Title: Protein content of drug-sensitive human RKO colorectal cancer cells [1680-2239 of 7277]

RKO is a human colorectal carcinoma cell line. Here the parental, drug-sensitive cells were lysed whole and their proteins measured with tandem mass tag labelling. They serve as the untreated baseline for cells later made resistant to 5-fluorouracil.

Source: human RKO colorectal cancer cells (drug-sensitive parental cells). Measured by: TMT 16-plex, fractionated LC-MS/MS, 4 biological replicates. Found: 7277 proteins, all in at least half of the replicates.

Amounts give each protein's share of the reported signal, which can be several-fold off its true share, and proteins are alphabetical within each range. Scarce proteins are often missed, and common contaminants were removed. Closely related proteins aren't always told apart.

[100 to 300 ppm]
- ACY1 (Aminoacylase-1)
- ARFGAP3 (ADP-ribosylation factor GTPase-activating protein 3)
- ATAD3B (ATPase family AAA domain-containing protein 3B)
- BCAP29 (B-cell receptor-associated protein 29)
- CDK9 (Cyclin-dependent kinase 9)
- CHMP1B (Charged multivesicular body protein 1b)
- COPS6 (COP9 signalosome complex subunit 6)
- CSNK2B (Casein kinase II subunit beta)
- CYCS (Cytochrome c)
- DNAJB12 (DnaJ homolog subfamily B member 12)
- EXOSC7 (Exosome complex component RRP42)
- GSTK1 (Glutathione S-transferase kappa 1)
- ISY1 (Pre-mRNA-splicing factor ISY1 homolog)
- LRRC40 (Leucine-rich repeat-containing protein 40)
- NCBP3 (Nuclear cap-binding protein subunit 3)
- NDUFA2 (NADH dehydrogenase [ubiquinone] 1 alpha subcomplex subunit 2)
- PDPR (Pyruvate dehydrogenase phosphatase regulatory subunit, mitochondrial)
- RGS10 (Regulator of G-protein signaling 10)
- RPS29 (Small ribosomal subunit protein uS14)
- SPAG9 (C-Jun-amino-terminal kinase-interacting protein 4)
- STAG2 (Cohesin subunit SA-2)
- TYMS (Thymidylate synthase)
- USP9X (Ubiquitin carboxyl-terminal hydrolase 9X)
- UTP4 (U3 small nucleolar RNA-associated protein 4 homolog)
- UTP6 (U3 small nucleolar RNA-associated protein 6 homolog)

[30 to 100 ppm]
- AAMP (Angio-associated migratory cell protein)
- AAR2 (Protein AAR2 homolog)
- ABCC1 (Multidrug resistance-associated protein 1)
- ABCF3 (ATP-binding cassette sub-family F member 3)
- ACAA1 (3-ketoacyl-CoA thiolase, peroxisomal)
- ACAP2 (Arf-GAP with coiled-coil, ANK repeat and PH domain-containing protein 2)
- ACP1 (Low molecular weight phosphotyrosine protein phosphatase)
- ADPRS (ADP-ribosylhydrolase ARH3)
- AGK (Acylglycerol kinase, mitochondrial)
- AGL (Glycogen debranching enzyme)
- AGMAT (Guanidino acid hydrolase, mitochondrial)
- AHCTF1 (Protein ELYS)
- ALDH16A1 (Aldehyde dehydrogenase family 16 member A1)
- ALDH4A1 (Delta-1-pyrroline-5-carboxylate dehydrogenase, mitochondrial)
- ALDH5A1 (Succinate-semialdehyde dehydrogenase, mitochondrial)
- ALG1 (Chitobiosyldiphosphodolichol beta-mannosyltransferase)
- ANKLE2 (Ankyrin repeat and LEM domain-containing protein 2)
- ANKRD17 (Ankyrin repeat domain-containing protein 17)
- AP1B1 (AP-1 complex subunit beta-1)
- AP2A1 (AP-2 complex subunit alpha-1)
- AP3B1 (AP-3 complex subunit beta-1)
- ARF5 (ADP-ribosylation factor 5)
- ARF6 (ADP-ribosylation factor 6)
- ARFGAP1 (ADP-ribosylation factor GTPase-activating protein 1)
- ARFGEF1 (Brefeldin A-inhibited guanine nucleotide-exchange protein 1)
- ARHGEF7 (Rho guanine nucleotide exchange factor 7)
- ARL3 (ADP-ribosylation factor-like protein 3)
- ARL6IP5 (PRA1 family protein 3)
- ARMT1 (Damage-control phosphatase ARMT1)
- ARPC5 (Actin-related protein 2/3 complex subunit 5)
- ASMTL (Probable bifunctional dTTP/UTP pyrophosphatase/methyltransferase protein)
- ATF1 (Cyclic AMP-dependent transcription factor ATF-1)
- ATL2 (Atlastin-2)
- ATL3 (Atlastin-3)
- ATP13A1 (Endoplasmic reticulum transmembrane helix translocase)
- ATP2B1 (Plasma membrane calcium-transporting ATPase 1)
- ATP6V0D1 (V-type proton ATPase subunit d 1)
- ATP6V1D (V-type proton ATPase subunit D)
- BAG3 (BAG family molecular chaperone regulator 3)
- BAX (Apoptosis regulator BAX)
- BAZ2A (Bromodomain adjacent to zinc finger domain protein 2A)
- BDH1 (D-beta-hydroxybutyrate dehydrogenase, mitochondrial)
- BICD2 (Protein bicaudal D homolog 2)
- BOD1L1 (Biorientation of chromosomes in cell division protein 1-like 1)
- BOLA3 (BolA-like protein 3)
- BPNT1 (3'(2'),5'-bisphosphate nucleotidase 1)
- BPTF (Nucleosome-remodeling factor subunit BPTF)
- CA2 (Carbonic anhydrase 2)
- CAPZA2 (F-actin-capping protein subunit alpha-2)
- CASP4 (Caspase-4)
- CBFB (Core-binding factor subunit beta)
- CBL (E3 ubiquitin-protein ligase CBL)
- CCDC137 (Coiled-coil domain-containing protein 137)
- CCDC86 (Coiled-coil domain-containing protein 86)
- CD151 (CD151 antigen)
- CD274 (Programmed cell death 1 ligand 1)
- CD44 (CD44 antigen)
- CD9 (CD9 antigen)
- CDC123 (Translation initiation factor eIF2 assembly protein)
- CDC40 (Pre-mRNA-processing factor 17)
- CDC42BPB (Serine/threonine-protein kinase MRCK beta)
- CDCP1 (CUB domain-containing protein 1)
- CDK11B (Cyclin-dependent kinase 11B)
- CDK2 (Cyclin-dependent kinase 2)
- CDK5 (Cyclin-dependent kinase 5)
- CDKN2AIP (CDKN2A-interacting protein)
- CENPF (Centromere protein F)
- CENPV (Centromere protein V)
- CHMP2A (Charged multivesicular body protein 2a)
- CHMP2B (Charged multivesicular body protein 2b)
- CHMP5 (Charged multivesicular body protein 5)
- CISD1 (CDGSH iron-sulfur domain-containing protein 1)
- CKAP2 (Cytoskeleton-associated protein 2)
- CKMT1A (Creatine kinase U-type, mitochondrial)
- CLASP1 (CLIP-associating protein 1)
- CLNS1A (Methylosome subunit pICln)
- CMBL (Carboxymethylenebutenolidase homolog)
- CMTR1 (Cap-specific mRNA (nucleoside-2'-O-)-methyltransferase 1)
- CNOT2 (CCR4-NOT transcription complex subunit 2)
- CNOT3 (CCR4-NOT transcription complex subunit 3)
- COPS7A (COP9 signalosome complex subunit 7a)
- COPZ1 (Coatomer subunit zeta-1)
- COX5A (Cytochrome c oxidase subunit 5A, mitochondrial)
- CPSF2 (Cleavage and polyadenylation specificity factor subunit 2)
- CRK (Adapter molecule crk)
- CRKL (Crk-like protein)
- CSNK1D (Casein kinase I isoform delta)
- CSTB (Cystatin-B)
- CTNNBL1 (Beta-catenin-like protein 1)
- CTSB (Cathepsin B)
- CTSC (Dipeptidyl peptidase 1)
- CTSL (Procathepsin L)
- CTTNBP2NL (CTTNBP2 N-terminal-like protein)
- CWC22 (Pre-mRNA-splicing factor CWC22 homolog)
- CWC27 (Spliceosome-associated protein CWC27 homolog)
- CYB5R1 (NADH-cytochrome b5 reductase 1)
- DAP3 (Small ribosomal subunit protein mS29)
- DBT (Lipoamide acyltransferase component of branched-chain alpha-keto acid dehydrogenase complex, mitochondrial)
- DCK (Deoxycytidine kinase)
- DCTD (Deoxycytidylate deaminase)
- DCTN4 (Dynactin subunit 4)
- DDRGK1 (DDRGK domain-containing protein 1)
- DDX20 (Probable ATP-dependent RNA helicase DDX20)
- DDX41 (Probable ATP-dependent RNA helicase DDX41)
- DDX52 (Probable ATP-dependent RNA helicase DDX52)
- DDX56 (Probable ATP-dependent RNA helicase DDX56)
- DHODH (Dihydroorotate dehydrogenase (quinone), mitochondrial)
- DHX37 (Probable ATP-dependent RNA helicase DHX37)
- DHX38 (Pre-mRNA-splicing factor ATP-dependent RNA helicase PRP16)
- DIDO1 (Death-inducer obliterator 1)
- DIMT1 (Dimethyladenosine transferase)
- DLAT (Dihydrolipoyllysine-residue acetyltransferase component of pyruvate dehydrogenase complex, mitochondrial)
- DNAAF5 (Dynein axonemal assembly factor 5)
- DNAJA3 (DnaJ homolog subfamily A member 3, mitochondrial)
- DNAJB4 (DnaJ homolog subfamily B member 4)
- DNAJC13 (DnaJ homolog subfamily C member 13)
- DNAJC17 (DnaJ homolog subfamily C member 17)
- DNAJC19 (Mitochondrial import inner membrane translocase subunit TIM14)
- DNPEP (Aspartyl aminopeptidase)
- DNPH1 (5-hydroxymethyl-dUMP N-hydrolase)
- DOCK7 (Dedicator of cytokinesis protein 7)
- DPP9 (Dipeptidyl peptidase 9)
- DRAP1 (Dr1-associated corepressor)
- DTD1 (D-aminoacyl-tRNA deacylase 1)
- DTYMK (Thymidylate kinase)
- DYNC1LI2 (Cytoplasmic dynein 1 light intermediate chain 2)
- ECI1 (Enoyl-CoA delta isomerase 1, mitochondrial)
- EDC3 (Enhancer of mRNA-decapping protein 3)
- EHD4 (EH domain-containing protein 4)
- EIF1B (Eukaryotic translation initiation factor 1b)
- EIF3M (Eukaryotic translation initiation factor 3 subunit M)
- EIF4E (Eukaryotic translation initiation factor 4E)
- EIF4G3 (Eukaryotic translation initiation factor 4 gamma 3)
- EIF6 (Eukaryotic translation initiation factor 6)
- EMC1 (ER membrane protein complex subunit 1)
- EMC2 (ER membrane protein complex subunit 2)
- EMD (Emerin)
- ENY2 (Transcription and mRNA export factor ENY2)
- EPB41 (Protein 4.1)
- EPHA2 (Ephrin type-A receptor 2)
- EPS15L1 (Epidermal growth factor receptor substrate 15-like 1)
- ERCC3 (General transcription and DNA repair factor IIH helicase/translocase subunit XPB)
- ERGIC3 (Endoplasmic reticulum-Golgi intermediate compartment protein 3)
- ERH (Enhancer of rudimentary homolog)
- EXOC4 (Exocyst complex component 4)
- EXOC7 (Exocyst complex component 7)
- EXOSC2 (Exosome complex component RRP4)
- EXOSC4 (Exosome complex component RRP41)
- FAF1 (FAS-associated factor 1)
- FAF2 (FAS-associated factor 2)
- FAHD2A (Oxaloacetate tautomerase FAHD2A, mitochondrial)
- FANCI (Fanconi anemia group I protein)
- FASTKD5 (FAST kinase domain-containing protein 5, mitochondrial)
- FECH (Ferrochelatase, mitochondrial)
- FERMT1 (Fermitin family homolog 1)
- FHOD1 (FH1/FH2 domain-containing protein 1)
- FKBP10 (Peptidyl-prolyl cis-trans isomerase FKBP10)
- FKBP2 (Peptidyl-prolyl cis-trans isomerase FKBP2)
- FLAD1 (FAD synthase)
- FN3K (Fructosamine-3-kinase)
- FYCO1 (FYVE and coiled-coil domain-containing protein 1)
- GAA (Lysosomal alpha-glucosidase)
- GABARAPL2 (Gamma-aminobutyric acid receptor-associated protein-like 2)
- GALK1 (Galactokinase)
- GBF1 (Golgi-specific brefeldin A-resistance guanine nucleotide exchange factor 1)
- GCLM (Glutamate--cysteine ligase regulatory subunit)
- GIPC1 (PDZ domain-containing protein GIPC1)
- GMFB (Glia maturation factor beta)
- GNAI3 (Guanine nucleotide-binding protein G(i) subunit alpha-3)
- GOLGA5 (Golgin subfamily A member 5)
- GPD1L (Glycerol-3-phosphate dehydrogenase 1-like protein)
- GRHPR (Glyoxylate reductase/hydroxypyruvate reductase)
- GRIPAP1 (GRIP1-associated protein 1)
- GSK3A (Glycogen synthase kinase-3 alpha)
- GSTM1 (Glutathione S-transferase Mu 1)
- GTF2E2 (Transcription initiation factor IIE subunit beta)
- GTF3C3 (General transcription factor 3C polypeptide 3)
- H2AC18 (Histone H2A type 2-A)
- H3-3A (Histone H3.3)
- HACD3 (Very-long-chain (3R)-3-hydroxyacyl-CoA dehydratase 3)
- HAGH (Hydroxyacylglutathione hydrolase, mitochondrial)
- HERC2 (E3 ubiquitin-protein ligase HERC2)
- HIP1 (Huntingtin-interacting protein 1)
- HIP1R (Huntingtin-interacting protein 1-related protein)
- HLA-C (HLA class I histocompatibility antigen, C alpha chain)
- HMBS (Porphobilinogen deaminase)
- HMGN4 (High mobility group nucleosome-binding domain-containing protein 4)
- HOOK3 (Protein Hook homolog 3)
- HPDL (4-hydroxyphenylpyruvate dioxygenase-like protein)
- HPF1 (Histone PARylation factor 1)
- HSD17B11 (Estradiol 17-beta-dehydrogenase 11)
- HSPA13 (Heat shock 70 kDa protein 13)
- IDH2 (Isocitrate dehydrogenase [NADP], mitochondrial)
- ILVBL (2-hydroxyacyl-CoA lyase 2)
- IMP4 (U3 small nucleolar ribonucleoprotein protein IMP4)
- INTS1 (Integrator complex subunit 1)
- INTS13 (Integrator complex subunit 13)
- INTS3 (Integrator complex subunit 3)
- IPO11 (Importin-11)
- IPO7 (Importin-7)
- IPO9 (Importin-9)
- IST1 (IST1 homolog)
- ITGA5 (Integrin alpha-5)
- JMJD1C (Probable JmjC domain-containing histone demethylation protein 2C)
- KDM3B (Lysine-specific demethylase 3B)
- KGD4 (Alpha-ketoglutarate dehydrogenase component 4)
- KIF1B (Kinesin-like protein KIF1B)
- KIF23 (Kinesin-like protein KIF23)
- KIF3B (Kinesin-like protein KIF3B)
- KIF4A (Chromosome-associated kinesin KIF4A)
- L2HGDH (L-2-hydroxyglutarate dehydrogenase, mitochondrial)
- LARP4 (La-related protein 4)
- LARP4B (La-related protein 4B)
- LAS1L (Ribosomal biogenesis protein LAS1L)
- LIG3 (DNA ligase 3)
- LLPH (Protein LLP homolog)
- LMO7 (LIM domain only protein 7)
- LPCAT1 (Lysophosphatidylcholine acyltransferase 1)
- LPP (Lipoma-preferred partner)
- LSG1 (Large subunit GTPase 1 homolog)
- LSM12 (Protein LSM12)
- LSM2 (U6 snRNA-associated Sm-like protein LSm2)
- LYN (Tyrosine-protein kinase Lyn)
- LYPLA1 (Acyl-protein thioesterase 1)
- LYPLAL1 (Lysophospholipase-like protein 1)
- MACROH2A2 (Core histone macro-H2A.2)
- MAD1L1 (Mitotic spindle assembly checkpoint protein MAD1)
- MAGT1 (Dolichyl-diphosphooligosaccharide--protein glycosyltransferase subunit MAGT1)
- MAIP1 (m-AAA protease-interacting protein 1, mitochondrial)
- MAK16 (Protein MAK16 homolog)
- MAP1S (Microtubule-associated protein 1S)
- MAP4K4 (Mitogen-activated protein kinase kinase kinase kinase 4)
- MAP7D1 (MAP7 domain-containing protein 1)
- MAPK14 (Mitogen-activated protein kinase 14)
- MAPKAPK3 (MAP kinase-activated protein kinase 3)
- MARCKS (Myristoylated alanine-rich C-kinase substrate)
- MCCC1 (Methylcrotonoyl-CoA carboxylase subunit alpha, mitochondrial)
- MCTS1 (Malignant T-cell-amplified sequence 1)
- MCU (Calcium uniporter protein, mitochondrial)
- MED17 (Mediator of RNA polymerase II transcription subunit 17)
- MEPCE (7SK snRNA methylphosphate capping enzyme)
- METAP2 (Methionine aminopeptidase 2)
- MGST3 (Glutathione S-transferase 3, mitochondrial)
- MICALL1 (MICAL-like protein 1)
- MIPEP (Mitochondrial intermediate peptidase)
- MOCS3 (Adenylyltransferase and sulfurtransferase MOCS3)
- MORF4L2 (Mortality factor 4-like protein 2)
- MRE11 (Double-strand break repair protein MRE11)
- MRI1 (Methylthioribose-1-phosphate isomerase)
- MRM3 (rRNA methyltransferase 3, mitochondrial)
- MRPL1 (Large ribosomal subunit protein uL1m)
- MRPL13 (Large ribosomal subunit protein uL13m)
- MRPL20 (Large ribosomal subunit protein bL20m)
- MRPL22 (Large ribosomal subunit protein uL22m)
- MRPL24 (Large ribosomal subunit protein uL24m)
- MRPL38 (Large ribosomal subunit protein mL38)
- MRPL4 (Large ribosomal subunit protein uL4m)
- MRPL41 (Large ribosomal subunit protein mL41)
- MRPL44 (Large ribosomal subunit protein mL44)
- MRPL45 (Large ribosomal subunit protein mL45)
- MRPL55 (Large ribosomal subunit protein mL55)
- MRPS17 (Small ribosomal subunit protein uS17m)
- MRPS22 (Small ribosomal subunit protein mS22)
- MRPS25 (Small ribosomal subunit protein mS25)
- MRPS28 (Small ribosomal subunit protein bS1m)
- MRPS30 (Large ribosomal subunit protein mL65)
- MRPS35 (Small ribosomal subunit protein mS35)
- MRPS6 (Small ribosomal subunit protein bS6m)
- MYCBP2 (E3 ubiquitin-protein ligase MYCBP2)
- MYDGF (Myeloid-derived growth factor)
- MYL6 (Myosin light polypeptide 6)
- MYO1B (Unconventional myosin-Ib)
- MYO6 (Unconventional myosin-VI)
- NAA25 (N-alpha-acetyltransferase 25, NatB auxiliary subunit)
- NAA35 (N-alpha-acetyltransferase 35, NatC auxiliary subunit)
- NAE1 (NEDD8-activating enzyme E1 regulatory subunit)
- NAGK (N-acetyl-D-glucosamine kinase)
- NAPA (Alpha-soluble NSF attachment protein)
- NAV3 (Neuron navigator 3)
- NCAPG (Condensin complex subunit 3)
- NCAPH (Condensin complex subunit 2)
- NCOA5 (Nuclear receptor coactivator 5)
- NDRG1 (Protein NDRG1)
- NDUFA13 (NADH dehydrogenase [ubiquinone] 1 alpha subcomplex subunit 13)
- NDUFA9 (NADH dehydrogenase [ubiquinone] 1 alpha subcomplex subunit 9, mitochondrial)
- NDUFB10 (NADH dehydrogenase [ubiquinone] 1 beta subcomplex subunit 10)
- NDUFB9 (NADH dehydrogenase [ubiquinone] 1 beta subcomplex subunit 9)
- NDUFS2 (NADH dehydrogenase [ubiquinone] iron-sulfur protein 2, mitochondrial)
- NELFA (Negative elongation factor A)
- NELFE (Negative elongation factor E)
- NEMF (Ribosome quality control complex subunit NEMF)
- NFKB1 (Nuclear factor NF-kappa-B p105 subunit)
- NFKB2 (Nuclear factor NF-kappa-B p100 subunit)
- NFS1 (Cysteine desulfurase)
- NHERF2 (Na(+)/H(+) exchange regulatory cofactor NHE-RF2)
- NHLRC2 (NHL repeat-containing protein 2)
- NHP2 (H/ACA ribonucleoprotein complex subunit 2)
- NIPSNAP2 (Protein NipSnap homolog 2)
- NLE1 (Notchless protein homolog 1)
- NOB1 (RNA-binding protein NOB1)
- NOL7 (U3 small nucleolar RNA-associated protein NOL7)
- NOL8 (Nucleolar protein 8)
- NOP53 (Ribosome biogenesis protein NOP53)
- NRDC (Nardilysin)
- NSA2 (Ribosome biogenesis protein NSA2 homolog)
- NSUN5 (28S rRNA (cytosine-C(5))-methyltransferase)
- NTPCR (Cancer-related nucleoside-triphosphatase)
- NUP107 (Nuclear pore complex protein Nup107)
- NUP188 (Nucleoporin NUP188)
- NUP62 (Nuclear pore glycoprotein p62)
- NUP85 (Nuclear pore complex protein Nup85)
- NUTF2 (Nuclear transport factor 2)
- NXF1 (Nuclear RNA export factor 1)
- OCIAD1 (OCIA domain-containing protein 1)
- ORC3 (Origin recognition complex subunit 3)
- OSGEP (tRNA N6-adenosine threonylcarbamoyltransferase)
- OTUB1 (Ubiquitin thioesterase OTUB1)
- OXSM (3-oxoacyl-[acyl-carrier-protein] synthase, mitochondrial)
- P3H1 (Prolyl 3-hydroxylase 1)
- P4HA1 (Prolyl 4-hydroxylase subunit alpha-1)
- PACSIN2 (Protein kinase C and casein kinase substrate in neurons protein 2)
- PAFAH1B2 (Platelet-activating factor acetylhydrolase IB subunit alpha2)
- PALS2 (Protein PALS2)
- PARN (Poly(A)-specific ribonuclease PARN)
- PBK (Lymphokine-activated killer T-cell-originated protein kinase)
- PCYOX1 (Prenylcysteine oxidase 1)
- PDCD4 (Programmed cell death protein 4)
- PDE12 (2',5'-phosphodiesterase 12)
- PDHX (Pyruvate dehydrogenase protein X component, mitochondrial)
- PDLIM5 (PDZ and LIM domain protein 5)
- PDP1 ([Pyruvate dehydrogenase [acetyl-transferring]]-phosphatase 1, mitochondrial)
- PELP1 (Proline-, glutamic acid- and leucine-rich protein 1)
- PFDN1 (Prefoldin subunit 1)
- PFN2 (Profilin-2)
- PGRMC1 (Membrane-associated progesterone receptor component 1)
- PHF3 (PHD finger protein 3)
- PICALM (Phosphatidylinositol-binding clathrin assembly protein)
- PIP4K2C (Phosphatidylinositol 5-phosphate 4-kinase type-2 gamma)
- PLCB3 (1-phosphatidylinositol 4,5-bisphosphate phosphodiesterase beta-3)
- PLOD1 (Procollagen-lysine,2-oxoglutarate 5-dioxygenase 1)
- PMM2 (Phosphomannomutase 2)
- POLDIP2 (Polymerase delta-interacting protein 2)
- POLR1B (DNA-directed RNA polymerase I subunit RPA2)
- POLR1C (DNA-directed RNA polymerases I and III subunit RPAC1)
- PPFIA1 (Liprin-alpha-1)
- PPFIBP1 (Liprin-beta-1)
- PPIE (Peptidyl-prolyl cis-trans isomerase E)
- PPIP5K2 (Inositol hexakisphosphate and diphosphoinositol-pentakisphosphate kinase 2)
- PPM1F (Protein phosphatase 1F)
- PPOX (Protoporphyrinogen oxidase)
- PPP1CB (Serine/threonine-protein phosphatase PP1-beta catalytic subunit)
- PPP1CC (Serine/threonine-protein phosphatase PP1-gamma catalytic subunit)
- PPP1R10 (Serine/threonine-protein phosphatase 1 regulatory subunit 10)
- PPP1R8 (Nuclear inhibitor of protein phosphatase 1)
- PPP1R9A (Neurabin-1)
- PPP1R9B (Neurabin-2)
- PPP2R5D (Serine/threonine-protein phosphatase 2A 56 kDa regulatory subunit delta isoform)
- PPP4R2 (Serine/threonine-protein phosphatase 4 regulatory subunit 2)
- PPP4R3A (Serine/threonine-protein phosphatase 4 regulatory subunit 3A)
- PPWD1 (Peptidylprolyl isomerase domain and WD repeat-containing protein 1)
- PQBP1 (Polyglutamine-binding protein 1)
- PRPF38B (Pre-mRNA-splicing factor 38B)
- PRRC2B (Protein PRRC2B)
- PSME4 (Proteasome activator complex subunit 4)
- PSMF1 (Proteasome inhibitor PI31 subunit)
- PSMG1 (Proteasome assembly chaperone 1)
- PTBP3 (Polypyrimidine tract-binding protein 3)
- PTER (N-acetyltaurine hydrolase)
- PTRH2 (Peptidyl-tRNA hydrolase 2, mitochondrial)
- PURA (Transcriptional activator protein Pur-alpha)
- PUS1 (Pseudouridylate synthase 1 homolog)
- PUS7 (Pseudouridylate synthase 7 homolog)
- QNG1 (Queuosine 5'-phosphate N-glycosylase/hydrolase)
- RAB18 (Ras-related protein Rab-18)
- RAB3D (Ras-related protein Rab-3D)
- RAB3GAP1 (Rab3 GTPase-activating protein catalytic subunit)
- RAB3GAP2 (Rab3 GTPase-activating protein non-catalytic subunit)
- RAB5B (Ras-related protein Rab-5B)
- RAB5C (Ras-related protein Rab-5C)
- RABGAP1 (Rab GTPase-activating protein 1)
- RABGEF1 (Rab5 GDP/GTP exchange factor)
- RABL6 (Rab-like protein 6)
- RALB (Ras-related protein Ral-B)
- RBM12B (RNA-binding protein 12B)
- RBM19 (Probable RNA-binding protein 19)
- RBM22 (Pre-mRNA-splicing factor RBM22)
- RCN1 (Reticulocalbin-1)
- RCN2 (Reticulocalbin-2)
- REXO4 (RNA exonuclease 4)
- RFC1 (Replication factor C subunit 1)
- RFC3 (Replication factor C subunit 3)
- RFC5 (Replication factor C subunit 5)
- RHOG (Rho-related GTP-binding protein RhoG)
- RIOK1 (Serine/threonine-protein kinase RIO1)
- RIOX2 (Ribosomal oxygenase 2)
- RNF114 (E3 ubiquitin-protein ligase RNF114)
- RPA2 (Replication protein A 32 kDa subunit)
- RPIA (Ribose-5-phosphate isomerase)
- RPP30 (Ribonuclease P protein subunit p30)
- RPRD1B (Regulation of nuclear pre-mRNA domain-containing protein 1B)
- RPRD2 (Regulation of nuclear pre-mRNA domain-containing protein 2)
- RPS26 (Small ribosomal subunit protein eS26)
- RPS6KA3 (Ribosomal protein S6 kinase alpha-3)
- RSF1 (Remodeling and spacing factor 1)
- RTCA (RNA 3'-terminal phosphate cyclase)
- RTN3 (Reticulon-3)
- RUFY1 (RUN and FYVE domain-containing protein 1)
- S100A2 (Protein S100-A2)
- SBDS (Ribosome maturation protein SBDS)
- SCAF11 (Protein SCAF11)
- SCAF8 (SR-related and CTD-associated factor 8)
- SCFD1 (Sec1 family domain-containing protein 1)
- SCO1 (Protein SCO1 homolog, mitochondrial)
- SCO2 (Protein SCO2 homolog, mitochondrial)
- SCYL2 (SCY1-like protein 2)
- SDF4 (45 kDa calcium-binding protein)
- SEC13 (Protein SEC13 homolog)
- SEC24D (Protein transport protein Sec24D)
- SEPHS1 (Selenide, water dikinase 1)
- SERPINB8 (Serpin B8)
- SETX (Probable helicase senataxin)
- SH3BP5L (SH3 domain-binding protein 5-like)
- SH3GLB1 (Endophilin-B1)
- SIN3A (Paired amphipathic helix protein Sin3a)
- SKIC8 (Superkiller complex protein 8)
- SLC1A5 (Neutral amino acid transporter B(0))
- SLC25A10 (Mitochondrial dicarboxylate carrier)
- SLC25A11 (Mitochondrial 2-oxoglutarate/malate carrier protein)
- SLC25A12 (Electrogenic aspartate/glutamate antiporter SLC25A12, mitochondrial)
- SLC25A4 (ADP/ATP translocase 1)
- SLC38A1 (Sodium-coupled neutral amino acid symporter 1)
- SLC38A2 (Sodium-coupled neutral amino acid symporter 2)
- SLC4A2 (Anion exchange protein 2)
- SLMAP (Sarcolemmal membrane-associated protein)
- SMAP2 (Stromal membrane-associated protein 2)
- SMARCE1 (SWI/SNF-related matrix-associated actin-dependent regulator of chromatin subfamily E member 1)
- SMURF2 (E3 ubiquitin-protein ligase SMURF2)
- SNAP23 (Synaptosomal-associated protein 23)
- SNRPC (U1 small nuclear ribonucleoprotein C)
- SNRPD3 (Small nuclear ribonucleoprotein Sm D3)
- SNX12 (Sorting nexin-12)
- SNX9 (Sorting nexin-9)
- SOD2 (Superoxide dismutase [Mn], mitochondrial)
- SP1 (Transcription factor Sp1)
- SRP19 (Signal recognition particle 19 kDa protein)
- SRSF4 (Serine/arginine-rich splicing factor 4)
- SSR1 (Translocon-associated protein subunit alpha)
- STAT3 (Signal transducer and activator of transcription 3)
- STAT6 (Signal transducer and activator of transcription 6)
- STIM1 (Stromal interaction molecule 1)
- STUB1 (E3 ubiquitin-protein ligase CHIP)
- SUCLG2 (Succinate--CoA ligase [GDP-forming] subunit beta, mitochondrial)
- SUGP2 (SURP and G-patch domain-containing protein 2)
- SUPV3L1 (ATP-dependent RNA helicase SUPV3L1, mitochondrial)
- SURF6 (Surfeit locus protein 6)
- SYNRG (Synergin gamma)
- TBC1D15 (TBC1 domain family member 15)
- TBC1D9B (TBC1 domain family member 9B)
- TBCC (Tubulin-specific chaperone C)
- TBL2 (Transducin beta-like protein 2)
- TCF25 (Ribosome quality control complex subunit TCF25)
- TDP1 (Tyrosyl-DNA phosphodiesterase 1)
- TELO2 (Telomere length regulation protein TEL2 homolog)
- TEX10 (Testis-expressed protein 10)
- THEM6 (Protein THEM6)
- THOC7 (THO complex subunit 7)
- THYN1 (Thymocyte nuclear protein 1)
- TIMM21 (Mitochondrial import inner membrane translocase subunit Tim21)
- TIMM23 (Mitochondrial import inner membrane translocase subunit Tim23)
- TIMMDC1 (Complex I assembly factor TIMMDC1, mitochondrial)
- TIPRL (TIP41-like protein)
- TKFC (Triokinase/FMN cyclase)
- TM9SF2 (Transmembrane 9 superfamily member 2)
- TMA16 (Translation machinery-associated protein 16)
- TMA7 (Translation machinery-associated protein 7)
- TMED2 (Transmembrane emp24 domain-containing protein 2)
- TMEM109 (Voltage-gated monoatomic cation channel TMEM109)
- TMEM126A (Transmembrane protein 126A)
- TMEM214 (Transmembrane protein 214)
- TMEM41B (Transmembrane protein 41B)
- TMT1B (Thiol S-methyltransferase TMT1B)
- TNPO3 (Transportin-3)
- TOLLIP (Toll-interacting protein)
- TP53I3 (Quinone oxidoreductase PIG3)
- TRIR (Telomerase RNA component interacting RNase)
- TSPO (Translocator protein)
- TTC1 (Tetratricopeptide repeat protein 1)
- TTC4 (Tetratricopeptide repeat protein 4)
- TUBA4A (Tubulin alpha-4A chain)
- TUBB3 (Tubulin beta-3 chain)
- TUBGCP3 (Gamma-tubulin complex component 3)
- UBA5 (Ubiquitin-like modifier-activating enzyme 5)
- UBAP2 (Ubiquitin-associated protein 2)
- UBE2S (Ubiquitin-conjugating enzyme E2 S)
- UBR5 (E3 ubiquitin-protein ligase UBR5)
- UBXN1 (UBX domain-containing protein 1)
- UBXN7 (UBX domain-containing protein 7)
- UCK2 (Uridine-cytidine kinase 2)
- UFD1 (Ubiquitin recognition factor in ER-associated degradation protein 1)
- UFM1 (Ubiquitin-fold modifier 1)
- UPF2 (Regulator of nonsense transcripts 2)
- UQCRQ (Cytochrome b-c1 complex subunit 8)
- USP1 (Ubiquitin carboxyl-terminal hydrolase 1)
- USP15 (Ubiquitin carboxyl-terminal hydrolase 15)
- USP36 (Ubiquitin carboxyl-terminal hydrolase 36)
- USP47 (Ubiquitin carboxyl-terminal hydrolase 47)
- UTRN (Utrophin)
- VAC14 (Protein VAC14 homolog)
- VPS13C (Intermembrane lipid transfer protein VPS13C)
- VPS16 (Vacuolar protein sorting-associated protein 16 homolog)
- VPS25 (Vacuolar protein-sorting-associated protein 25)
- VPS53 (Vacuolar protein sorting-associated protein 53 homolog)
- WAPL (Wings apart-like protein homolog)
- WASF2 (Actin-binding protein WASF2)
- WASHC2A (WASH complex subunit 2A)
- WDR33 (pre-mRNA 3' end processing protein WDR33)
- WDR44 (WD repeat-containing protein 44)
- WDR5 (WD repeat-containing protein 5)
- WDR55 (WD repeat-containing protein 55)
- WDR70 (WD repeat-containing protein 70)
- WDR75 (WD repeat-containing protein 75)
- WDR77 (Methylosome protein WDR77)
- WDR82 (WD repeat-containing protein 82)
- WNK1 (Serine/threonine-protein kinase WNK1)
- XRCC4 (DNA repair protein XRCC4)
- YBX3 (Y-box-binding protein 3)
- YKT6 (Synaptobrevin homolog YKT6)
- YME1L1 (ATP-dependent zinc metalloprotease YME1L1)
- YTHDF1 (YTH domain-containing family protein 1)
- ZBTB21 (Zinc finger and BTB domain-containing protein 21)
- ZC3H14 (Zinc finger CCCH domain-containing protein 14)
- ZEB1 (Zinc finger E-box-binding homeobox 1)
- ZNF207 (BUB3-interacting and GLEBS motif-containing protein ZNF207)
- ZNF598 (E3 ubiquitin-protein ligase ZNF598)
- ZRANB2 (Zinc finger Ran-binding domain-containing protein 2)